== ZMO1682 – Aminotransferase, Zymomonas mobilis ==

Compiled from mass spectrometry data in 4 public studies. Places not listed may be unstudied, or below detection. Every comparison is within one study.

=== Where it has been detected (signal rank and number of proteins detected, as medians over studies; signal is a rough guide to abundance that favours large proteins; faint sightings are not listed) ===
  cultured cells	no. 680 of 1500 (4 studies, 160 to 910)

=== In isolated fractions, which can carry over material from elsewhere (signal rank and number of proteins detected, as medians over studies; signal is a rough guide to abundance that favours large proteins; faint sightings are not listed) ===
  cultured cells, culture medium	no. 200 of 1200 (1 study)

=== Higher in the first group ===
  sucrose-adapted growth vs glucose growth, in cell pellets of Zymomonas mobilis ZM4 expressing Caulobacter crescentus glycosyl hydrolase GH3: 1.5× (n=3)
  100% hydrolysate vs minimal medium, in Zymomonas mobilis ZM4 cultures grown anaerobically: 4.7× (n=3)
  0.15 M isobutanol vs untreated minimal medium, in Zymomonas mobilis ZM4 cultures grown anaerobically: 1.9× (n=4)

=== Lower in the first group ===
  oxygen exposure for 120 min vs anaerobic time zero, in Zymomonas mobilis ZM4 cultures in minimal glucose medium: 1.5× (n=3)
  aerobic vs anaerobic growth, rich medium, growth phase, in Zymomonas mobilis ZM4 cells grown in rich medium with glucose: 2.2× (n=3)
  aerobic vs anaerobic growth, rich medium, stationary phase, in Zymomonas mobilis ZM4 cells grown in rich medium with glucose: 2.9× (n=3)
  minimal vs rich medium, anaerobic, growth phase, in Zymomonas mobilis ZM4 cells grown in minimal medium with glucose vs Zymomonas mobilis ZM4 cells grown in rich medium with glucose: 1.7× (n=3)
  minimal vs rich medium, anaerobic, stationary phase, in Zymomonas mobilis ZM4 cells grown in minimal medium with glucose vs Zymomonas mobilis ZM4 cells grown in rich medium with glucose: 2.4× (n=3)